RBE1 – Repressed by EFG1 protein 1, Candida albicans [Q59ZX3]

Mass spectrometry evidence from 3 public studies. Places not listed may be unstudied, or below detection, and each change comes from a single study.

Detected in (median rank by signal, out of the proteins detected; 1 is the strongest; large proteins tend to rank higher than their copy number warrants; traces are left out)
cultured cells; rank 2200 of 3600 (3 studies, 1000 to 2400)

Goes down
Candida albicans SC5314 cells | Lee medium vs YNB minimal medium | 3.7× (n=4)
Candida albicans SC5314 cells | Spider medium vs YNB minimal medium | 4.9× (n=4)